## liaH (Protein LiaH), Bacillus subtilis

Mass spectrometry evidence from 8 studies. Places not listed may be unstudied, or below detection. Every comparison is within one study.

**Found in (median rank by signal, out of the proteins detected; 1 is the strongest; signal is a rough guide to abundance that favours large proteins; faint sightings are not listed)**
• spores and germinating cells | no. 310 of 1500 (1 study)
• cultured cells | no. 780 of 1700 (4 studies, 14 to 820)
• pellicle biofilm | no. 1500 of 2500 (1 study)

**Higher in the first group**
• cytosolic fraction of Bacillus subtilis 168 carrying pRAG3::isaA grown in LB medium; subtilin-induced IsaA production (2 h) vs non-induced: quantified only in IsaA induced (n=3)
• crude membrane fraction of Bacillus subtilis 168 carrying pRAG3::isaA grown in LB medium; subtilin-induced IsaA production (2 h) vs non-induced: quantified only in IsaA induced (n=3)
• Bacillus subtilis strain 168 (KM0) cells grown in mineral salt medium; 75 g/L surfactin (10 min) vs untreated: quantified only in surfactin 10 min (n=3)
• Bacillus subtilis PY79 wild-type cells; 3% ethanol (60 min) vs untreated: 7.5x (n=3)
• Bacillus subtilis PY79 cells with clean deletion of rsbRA-rsbS and all other stressosome components; 3% ethanol (60 min) vs untreated, in stressosome deletion strain: 14x (n=3)
• Bacillus subtilis PY79 cells with stop codons in rsbRA and rsbS and deletion of other stressosome components; 3% ethanol (60 min) vs untreated, in rsbRA/rsbS stop-codon strain: 11x (n=3)
• pellicle biofilm of Bacillus subtilis NCIB 3610; 20 h vs 8 h of biofilm growth: 2.7x (n=3)

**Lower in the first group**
• Bacillus subtilis cultures grown in LB medium at 37 °C; 60 min at 54 °C vs before heat shock, ymcA deletion: 2.4x (n=3)